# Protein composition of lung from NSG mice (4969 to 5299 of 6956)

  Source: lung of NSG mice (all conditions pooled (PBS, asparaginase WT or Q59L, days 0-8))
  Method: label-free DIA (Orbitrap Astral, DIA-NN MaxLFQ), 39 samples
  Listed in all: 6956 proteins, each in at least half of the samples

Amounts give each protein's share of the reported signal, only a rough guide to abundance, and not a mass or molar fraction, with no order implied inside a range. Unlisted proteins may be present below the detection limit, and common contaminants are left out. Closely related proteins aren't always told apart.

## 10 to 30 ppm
symbol	accession	protein_name
Aamp	Q3TJ22	Angio-associated migratory cell protein
Abcb8	Q9CXJ4	Mitochondrial potassium channel ATP-binding subunit
Abi2	P62484	Abl interactor 2
Acot1	O55137	Acyl-coenzyme A thioesterase 1
Adam17	Q9Z0F8	Disintegrin and metalloproteinase domain-containing protein 17
Adamtsl5	D3Z689	ADAMTS-like 5
Adar	Q99MU3	Double-stranded RNA-specific adenosine deaminase
Adgrl3	Q80TS3	Adhesion G protein-coupled receptor L3
Alg3	Q8K2A8	Dol-P-Man:Man(5)GlcNAc(2)-PP-Dol alpha-1,3-mannosyltransferase
Alkbh3	Q8K1E6	Alpha-ketoglutarate-dependent dioxygenase alkB homolog 3
Als2	Q920R0	Alsin
Ankib1	Q6ZPS6	Ankyrin repeat and IBR domain-containing protein 1
Ankmy2	Q3TPE9	Ankyrin repeat and MYND domain-containing protein 2
Arfip2	Q8K221	Arfaptin-2
Arhgap12	Q8C0D4	Rho GTPase-activating protein 12
Arhgap24	Q8C4V1	Rho GTPase-activating protein 24
Arhgef25	Q9CWR0	Rho guanine nucleotide exchange factor 25
Arhgef28	P97433	Rho guanine nucleotide exchange factor 28
Arsb	P50429	Arylsulfatase B
Atg2a	Q6P4T0	Autophagy-related protein 2 homolog A
Atg9a	Q68FE2	Autophagy-related protein 9A
Atp13a3	Q5XF89	Polyamine-transporting ATPase 13A3
Atp6v1c2	Q99L60	V-type proton ATPase subunit C 2
Atp7b	Q64446	Copper-transporting ATPase 2
Avl9	Q80U56	Late secretory pathway protein AVL9 homolog
Axl	Q00993	Tyrosine-protein kinase receptor UFO
Bche	Q03311	Cholinesterase
Becn1	O88597	Beclin-1
Bet1	O35623	BET1 homolog
Bpnt2	Q80V26	Golgi-resident adenosine 3',5'-bisphosphate 3'-phosphatase
Brap	Q99MP8	BRCA1-associated protein
Bysl	O54825	Bystin
C1qc	Q02105	Complement C1q subcomponent subunit C
Ca14	Q9WVT6	Carbonic anhydrase 14
Cars2	Q8BYM8	Probable cysteine--tRNA ligase, mitochondrial
Casp9	Q8C3Q9	Caspase-9
Casz1	Q9CWL2	Zinc finger protein castor homolog 1
Ccdc43	Q9CR29	Coiled-coil domain-containing protein 43
Cd109	Q8R422	CD109 antigen
Cdc26	Q99JP4	Anaphase-promoting complex subunit CDC26
Cdkal1	Q91WE6	Threonylcarbamoyladenosine tRNA methylthiotransferase
Cdo1	P60334	Cysteine dioxygenase type 1
Cdv3	Q4VAA2	Protein CDV3
Ceacam1	P31809	Cell adhesion molecule CEACAM1
Celf2	Q9Z0H4	CUGBP Elav-like family member 2
Chd1l	Q9CXF7	Chromodomain-helicase-DNA-binding protein 1-like
Chd2	E9PZM4	Chromodomain-helicase-DNA-binding protein 2
Chkb	O55229	Choline/ethanolamine kinase
Chst14	Q80V53	Carbohydrate sulfotransferase 14
Clec11a	O88200	C-type lectin domain family 11 member A
Cmss1	Q9CZT6	Protein CMSS1
Cnnm4	Q69ZF7	Metal transporter CNNM4
Cnot10	Q8BH15	CCR4-NOT transcription complex subunit 10
Coq10b	Q3THF9	Coenzyme Q-binding protein COQ10 homolog B, mitochondrial
Coq4	Q8BGB8	Ubiquinone biosynthesis protein COQ4 homolog, mitochondrial
Coq5	Q9CXI0	2-methoxy-6-polyprenyl-1,4-benzoquinol methylase, mitochondrial
Coq9	Q8K1Z0	Ubiquinone biosynthesis protein COQ9, mitochondrial
Cpt1b	Q924X2	Carnitine O-palmitoyltransferase 1, muscle isoform
Cptp	Q8BS40	Ceramide-1-phosphate transfer protein
Csf1r	P09581	Macrophage colony-stimulating factor 1 receptor
Csnk1g1	Q8BTH8	Casein kinase I isoform gamma-1
Ctu2	Q3U308	Cytoplasmic tRNA 2-thiolation protein 2
Cwc15	Q9JHS9	Spliceosome-associated protein CWC15 homolog
Cxxc1	Q9CWW7	CXXC-type zinc finger protein 1
D3Ertd751e	Q8BGN2	UPF0462 protein C4orf33 homolog
Dars2	Q8BIP0	Aspartate--tRNA ligase, mitochondrial
Dcaf5	Q80T85	DDB1- and CUL4-associated factor 5
Dcaf7	P61963	DDB1- and CUL4-associated factor 7
Ddr2	Q62371	Discoidin domain-containing receptor 2
Degs1	O09005	Sphingolipid delta(4)-desaturase DES1
Dennd4b	Q3U1Y4	DENN domain-containing protein 4B
Dgat1	Q9Z2A7	Diacylglycerol O-acyltransferase 1
Dhcr7	O88455	7-dehydrocholesterol reductase
Dhx57	Q6P5D3	Putative ATP-dependent RNA helicase DHX57
Dhx8	A2A4P0	ATP-dependent RNA helicase DHX8
Dlg5	E9Q9R9	Disks large homolog 5
Dmac2l	Q9CRA7	ATP synthase subunit s, mitochondrial
Dnajb12	Q9QYI4	DnaJ homolog subfamily B member 12
Dock11	A2AF47	Dedicator of cytokinesis protein 11
Dvl2	Q60838	Segment polarity protein dishevelled homolog DVL-2
Dync2h1	Q45VK7	Cytoplasmic dynein 2 heavy chain 1
Eif4enif1	Q9EST3	Eukaryotic translation initiation factor 4E transporter
Elane	Q3UP87	Neutrophil elastase
Emg1	O35130	Ribosomal RNA small subunit methyltransferase NEP1
Enpp5	Q9EQG7	Ectonucleotide pyrophosphatase/phosphodiesterase family member 5
Ep300	B2RWS6	Histone acetyltransferase p300
Epcam	Q99JW5	Epithelial cell adhesion molecule
Epg5	Q80TA9	Ectopic P granules protein 5 homolog
Ercc4	Q9QZD4	DNA repair endonuclease XPF
Ermap	Q9JLN5	Erythroid membrane-associated protein
Esrp1	Q3US41	Epithelial splicing regulatory protein 1
Evi5	P97366	Ecotropic viral integration site 5 protein
Exosc4	Q921I9	Exosome complex component RRP41
Fbxo6	Q9QZN4	F-box only protein 6
Fbxw9	F8VPX2	F-box/WD repeat-containing protein 9
Fgfr2	P21803	Fibroblast growth factor receptor 2
Flt4	P35917	Vascular endothelial growth factor receptor 3
Fnbp4	Q6ZQ03	Formin-binding protein 4
Gabpb2	P81069	GA-binding protein subunit beta-2
Galns	Q571E4	N-acetylgalactosamine-6-sulfatase
Galnt18	Q8K1B9	Polypeptide N-acetylgalactosaminyltransferase 18
Galnt3	P70419	Polypeptide N-acetylgalactosaminyltransferase 3
Gamt	O35969	Guanidinoacetate N-methyltransferase
Gan	Q8CA72	Gigaxonin
Gas2l1	Q8JZP9	GAS2-like protein 1
Gdap2	Q9DBL2	Ganglioside-induced differentiation-associated protein 2
Gga2	Q6P5E6	ADP-ribosylation factor-binding protein GGA2
Gga3	Q8BMI3	ADP-ribosylation factor-binding protein GGA3
Gigyf1	Q99MR1	GRB10-interacting GYF protein 1
Gja1	P23242	Gap junction alpha-1 protein
Glcci1	Q8K3I9	Glucocorticoid-induced transcript 1 protein
Glmn	Q8BZM1	Glomulin
Gm12250	Q0GUM3	Interferon-gamma-inducible GTPase 10
Gpam	Q61586	Glycerol-3-phosphate acyltransferase 1, mitochondrial
Gpat3	Q8C0N2	Glycerol-3-phosphate acyltransferase 3
Gpr89	Q8BS95	Golgi pH regulator
Gprin3	Q8BWS5	G protein-regulated inducer of neurite outgrowth 3
Gpx2	Q9JHC0	Glutathione peroxidase 2
Gramd4	Q8CB44	GRAM domain-containing protein 4
Grb10	Q60760	Growth factor receptor-bound protein 10
Gtf3c2	Q8BL74	General transcription factor 3C polypeptide 2
H1f10	A0A991ENW0	H1.10 linker histone
Heatr5a	Q5PRF0	HEAT repeat-containing protein 5A
Hemk2	Q6SKR2	Methyltransferase HEMK2
Herc1	E9PZP8	HECT-type E3 ubiquitin transferase
Hgfac	Q9R098	Hepatocyte growth factor activator serine protease
Hps3	Q91VB4	BLOC-2 complex member HPS3
Hs6st1	Q9QYK5	Heparan-sulfate 6-O-sulfotransferase 1
Htra1	Q9R118	Serine protease HTRA1
Ifi205a	Q8CGE8	Interferon-activable protein 205-A
Ift22	Q9DAI2	Intraflagellar transport protein 22 homolog
Igf1r	Q60751	Insulin-like growth factor 1 receptor
Ilkap	Q8R0F6	Integrin-linked kinase-associated serine/threonine phosphatase 2C
IntS13	Q8QZV7	Integrator complex subunit 13
Iqsec2	Q5DU25	IQ motif and SEC7 domain-containing protein 2
Irag1	Q9WUX5	Inositol 1,4,5-triphosphate receptor associated 1
Irak3	Q8K4B2	Interleukin-1 receptor-associated kinase 3
Irgm2	A0A140LIF8	Immunity-related GTPase family M protein 2
Itgb4	A2A863	Integrin beta-4
Itpr2	Q9Z329	Inositol 1,4,5-trisphosphate-gated calcium channel ITPR2
Itprid2	Q922B9	Protein ITPRID2
Jak2	Q62120	Tyrosine-protein kinase JAK2
Kank1	E9Q238	KN motif and ankyrin repeat domains 1
Kidins220	E9Q9B7	Kinase D-interacting substrate of 220 kDa
Kif4	P33174	Chromosome-associated kinesin KIF4
Kifbp	Q6ZPU9	KIF-binding protein
Lbh	Q9CX60	Protein LBH
Ldlrap1	Q8C142	Low density lipoprotein receptor adapter protein 1
Lig1	P37913	DNA ligase 1
Lonp2	Q9DBN5	Lon protease homolog 2, peroxisomal
Lpcat2	Q8BYI6	Lysophosphatidylcholine acyltransferase 2
Lrch4	Q921G6	Leucine-rich repeat and calponin homology domain-containing protein 4
Lrrc7	Q80TE7	Leucine-rich repeat-containing protein 7
Lrrk1	Q3UHC2	Leucine-rich repeat serine/threonine-protein kinase 1
Lyar	Q08288	Cell growth-regulating nucleolar protein
Lyrm4	Q8K215	LYR motif-containing protein 4
Man2a2	Q8BRK9	Alpha-mannosidase 2x
Map4k2	Q61161	Mitogen-activated protein kinase kinase kinase kinase 2
Map4k5	Q8BPM2	Mitogen-activated protein kinase kinase kinase kinase 5
Mapk13	Q9Z1B7	Mitogen-activated protein kinase 13
Marveld2	Q3UZP0	MARVEL domain-containing protein 2
Masp2	Q91WP0	Mannan-binding lectin serine protease 2
Mbd1	Q9Z2E2	Methyl-CpG-binding domain protein 1
Med1	Q925J9	Mediator of RNA polymerase II transcription subunit 1
Med15	Q924H2	Mediator of RNA polymerase II transcription subunit 15
Megf6	Q80V70	Multiple epidermal growth factor-like domains protein 6
Mertk	Q60805	Tyrosine-protein kinase Mer
Mettl13	Q91YR5	eEF1A lysine and N-terminal methyltransferase
Mier1	Q5UAK0	Mesoderm induction early response protein 1
Mlst8	Q9DCJ1	Target of rapamycin complex subunit LST8
Mpdu1	Q9R0Q9	Mannose-P-dolichol utilization defect 1 protein
Mrpl28	Q9D1B9	Large ribosomal subunit protein bL28m
Mrpl40	Q9Z2Q5	Large ribosomal subunit protein mL40
Mrpl47	Q8K2Y7	Large ribosomal subunit protein uL29m
Mrps15	Q9DC71	Small ribosomal subunit protein uS15m
Mta3	Q924K8	Metastasis-associated protein MTA3
Mttp	O08601	Microsomal triglyceride transfer protein large subunit
Myo9a	Q8C170	Unconventional myosin-IXa
N4bp3	Q8C7U1	NEDD4-binding protein 3
Ncbp2	Q9CQ49	Nuclear cap-binding protein subunit 2
Ncoa2	Q61026	Nuclear receptor coactivator 2
Ndc1	Q8VCB1	Nucleoporin NDC1
Ndnf	Q8C119	Protein NDNF
Ndufaf1	Q9CWX2	Complex I intermediate-associated protein 30, mitochondrial
Nemp1	Q6ZQE4	Nuclear envelope integral membrane protein 1
Neo1	P97798	Neogenin
Nipa1	Q8BHK1	Magnesium transporter NIPA1
Nop9	Q8BMC4	Nucleolar protein 9
Notch1	Q01705	Neurogenic locus notch homolog protein 1
Nsun6	Q7TS68	tRNA (cytosine(72)-C(5))-methyltransferase NSUN6
Nt5c3b	Q3UFY7	7-methylguanosine phosphate-specific 5'-nucleotidase
Nt5dc3	Q3UHB1	5'-nucleotidase domain-containing protein 3
Nudt8	Q9CR24	Mitochondrial coenzyme A diphosphatase NUDT8
Nufip2	Q5F2E7	FMR1-interacting protein NUFIP2
Oas2	E9Q9A9	2'-5'-oligoadenylate synthase 2
Obscn	A2AAJ9	Obscurin
Obsl1	D3YYU8	Obscurin-like protein 1
Pak1ip1	Q9DCE5	p21-activated protein kinase-interacting protein 1
Parg	O88622	Poly(ADP-ribose) glycohydrolase
Parp10	Q8CIE4	Protein mono-ADP-ribosyltransferase PARP10
Pars2	Q8CFI5	Probable proline--tRNA ligase, mitochondrial
Parvg	Q9ERD8	Gamma-parvin
Pcf11	G3X9Z4	Pre-mRNA cleavage complex 2 protein Pcf11
Pdcl	Q9DBX2	Phosducin-like protein
Pex1	Q5BL07	Peroxisomal ATPase PEX1
Pfdn6	Q03958	Prefoldin subunit 6
Pgap1	Q3UUQ7	GPI inositol-deacylase
Phf6	Q9D4J7	PHD finger protein 6
Phf8	Q80TJ7	Histone lysine demethylase PHF8
Phka1	P18826	Phosphorylase b kinase regulatory subunit alpha, skeletal muscle isoform
Phka2	Q8BWJ3	Phosphorylase b kinase regulatory subunit alpha, liver isoform
Pi4kb	Q8BKC8	Phosphatidylinositol 4-kinase beta
Pla2g7	Q60963	Platelet-activating factor acetylhydrolase
Plcb2	A3KGF7	1-phosphatidylinositol 4,5-bisphosphate phosphodiesterase beta-2
Plekhg1	A0A5F8MPP0	Pleckstrin homology domain containing, family G (with RhoGef domain) member 1
Plekhh2	Q8C115	Pleckstrin homology domain-containing family H member 2
Plpp1	Q61469	Phospholipid phosphatase 1
Plpp6	Q9D4F2	Polyisoprenoid diphosphate/phosphate phosphohydrolase PLPP6
Pold2	O35654	DNA polymerase delta subunit 2
Pomgnt2	Q8BW41	Protein O-linked-mannose beta-1,4-N-acetylglucosaminyltransferase 2
Pop1	Q8K205	Processing of 1, ribonuclease P/MRP family, (S. cerevisiae)
Ppil2	Q9D787	RING-type E3 ubiquitin-protein ligase PPIL2
Ppil4	Q9CXG3	Peptidyl-prolyl cis-trans isomerase-like 4
Ppp1r13l	Q5I1X5	RelA-associated inhibitor
Ppp1r16b	Q8VHQ3	Protein phosphatase 1 regulatory inhibitor subunit 16B
Ppp1r3d	A2AJW4	Protein phosphatase 1 regulatory subunit
Prg2	Q61878	Bone marrow proteoglycan
Prom1	O54990	Prominin-1
Prpf38a	Q4FK66	Pre-mRNA-splicing factor 38A
Prss34	Q80UR4	Mast cell protease-11
Ptar1	A0A494B9V8	Protein prenyltransferase alpha subunit repeat containing 1
Ptcd3	Q14C51	Small ribosomal subunit protein mS39
Ptpmt1	Q66GT5	Phosphatidylglycerophosphatase and protein-tyrosine phosphatase 1
Pum2	Q80U58	Pumilio homolog 2
Qsox2	Q3TMX7	Sulfhydryl oxidase 2
Qtrt2	B8ZXI1	Queuine tRNA-ribosyltransferase accessory subunit 2
Rab1b	Q9D1G1	Ras-related protein Rab-1B
Rab3ip	Q68EF0	Rab-3A-interacting protein
Ranbp9	P69566	Ran-binding protein 9
Rassf1	Q99MK9	Ras association domain-containing protein 1
Raver2	Q7TPD6	Ribonucleoprotein PTB-binding 2
Rbbp5	Q8BX09	Retinoblastoma-binding protein 5
Rbbp6	P97868	E3 ubiquitin-protein ligase RBBP6
Rbck1	Q9WUB0	RanBP-type and C3HC4-type zinc finger-containing protein 1
Rbm33	Q9CXK9	RNA-binding protein 33
Rdh10	Q8VCH7	Retinol dehydrogenase 10
Reep3	Q99KK1	Receptor expression-enhancing protein 3
Rel	P15307	Proto-oncogene c-Rel
Rem1	O35929	GTP-binding protein REM 1
Rftn2	Q8CHX7	Raftlin-2
Rimoc1	Q8BR90	RAB7A-interacting MON1-CCZ1 complex subunit 1
Riok3	Q9DBU3	Serine/threonine-protein kinase RIO3
Ripk3	Q9QZL0	Receptor-interacting serine/threonine-protein kinase 3
Rnf141	Q99MB7	RING finger protein 141
Robo4	Q8C310	Roundabout homolog 4
Rpf1	Q7TND5	Ribosome production factor 1
Rpf2	Q9JJ80	Ribosome production factor 2 homolog
Rps6kc1	Q8BLK9	Ribosomal protein S6 kinase delta-1
Rsl1d1	Q8BVY0	Ribosomal L1 domain-containing protein 1
Samd4a	Q8CBY1	Protein Smaug homolog 1
Scaf1	Q5U4C3	Splicing factor, arginine/serine-rich 19
Scaf8	Q6DID3	SR-related and CTD-associated factor 8
Sec16b	Q91XT4	Protein transport protein Sec16B
Selenop	P70274	Selenoprotein P
Sema3a	O08665	Semaphorin-3A
Sfxn2	Q925N2	Sideroflexin-2
Sh3tc1	G3X9F6	SH3 domain and tetratricopeptide repeats 1
Sipa1l2	Q80TE4	Signal-induced proliferation-associated 1-like protein 2
Smarcc1	P97496	SWI/SNF complex subunit SMARCC1
Smc4	Q8CG47	Structural maintenance of chromosomes protein 4
Smg6	P61406	Telomerase-binding protein EST1A
Smug1	Q6P5C5	Single-strand selective monofunctional uracil DNA glycosylase
Smurf2	A2A5Z6	E3 ubiquitin-protein ligase SMURF2
Snx11	Q91WL6	Sorting nexin-11
Snx29	Q9D3S3	Sorting nexin-29
Sos2	Q02384	Son of sevenless homolog 2
Sppl2a	Q9JJF9	Signal peptide peptidase-like 2A
St14	P56677	Suppressor of tumorigenicity 14 protein homolog
Stard3nl	Q9DCI3	STARD3 N-terminal-like protein
Steap4	Q923B6	Metalloreductase STEAP4
Stfa2	P35174	Stefin-2
Sting1	Q3TBT3	Stimulator of interferon genes protein
Strada	Q3UUJ4	STE20-related kinase adapter protein alpha
Supt20h	Q7TT00	Transcription factor SPT20 homolog
Surf6	P70279	Surfeit locus protein 6
Taf6	Q62311	Transcription initiation factor TFIID subunit 6
Tango2	P54797	Transport and Golgi organization 2 homolog
Taok2	Q6ZQ29	Serine/threonine-protein kinase TAO2
Tbck	Q8BM85	TBC domain-containing protein kinase-like protein
Tbl3	Q8C4J7	Transducin beta-like protein 3
Tdrd3	Q91W18	Tudor domain-containing protein 3
Themis2	Q91YX0	Protein THEMIS2
Thyn1	Q91YJ3	Thymocyte nuclear protein 1
Tle5	P63002	TLE family member 5
Tmem106b	Q80X71	Transmembrane protein 106B
Tmem120a	Q8C1E7	Transmembrane protein 120A
Tmem160	Q9D938	Transmembrane protein 160
Tnik	P83510	Traf2 and NCK-interacting protein kinase
Tnrc6b	Q8BKI2	Trinucleotide repeat-containing gene 6B protein
Tor2a	Q8R1J9	Torsin-2A
Tram1	Q91V04	Translocating chain-associated membrane protein 1
Trim65	Q8BFW4	E3 ubiquitin-protein ligase TRIM65
Trmt61a	Q80XC2	tRNA (adenine(58)-N(1))-methyltransferase catalytic subunit TRMT61A
Trpc6	Q61143	Short transient receptor potential channel 6
Trpm4	Q7TN37	Transient receptor potential cation channel subfamily M member 4
Ttc9c	Q810A3	Tetratricopeptide repeat protein 9C
Ttl	P38585	Tubulin--tyrosine ligase
Tuft1	O08970	Tuftelin
Tulp3	O88413	Tubby-related protein 3
Txlng	Q8BHN1	Gamma-taxilin
Txn2	P97493	Thioredoxin, mitochondrial
Ube2g2	P60605	Ubiquitin-conjugating enzyme E2 G2
Ubr5	Q80TP3	E3 ubiquitin-protein ligase UBR5
Unc93b1	Q8VCW4	Protein unc-93 homolog B1
Use1	Q9CQ56	Vesicle transport protein USE1
Usp31	E9Q6Y8	ubiquitinyl hydrolase 1
Uvrag	Q8K245	UV radiation resistance-associated protein
Vmac	Q8BP01	Vimentin-type intermediate filament-associated coiled-coil protein
Vrk3	Q8K3G5	Serine/threonine-protein kinase VRK3
Vwa1	Q8R2Z5	von Willebrand factor A domain-containing protein 1
Wac	Q924H7	WW domain-containing adapter protein with coiled-coil
Wdr20	Q3UWE6	WD repeat-containing protein 20
Wiz	O88286	Protein Wiz
Wrnip1	Q91XU0	ATPase WRNIP1
Wtap	Q9ER69	Pre-mRNA-splicing regulator WTAP
Ythdf2	Q91YT7	YTH domain-containing family protein 2
Zbtb16	Q3UQ17	Zinc finger and BTB domain containing 16
Zcchc24	B2RVL6	Zinc finger CCHC domain-containing protein 24
Zdhhc5	Q8VDZ4	Palmitoyltransferase ZDHHC5
Zeb2	Q9R0G7	Zinc finger E-box-binding homeobox 2
Znf148	Q61624	Zinc finger protein 148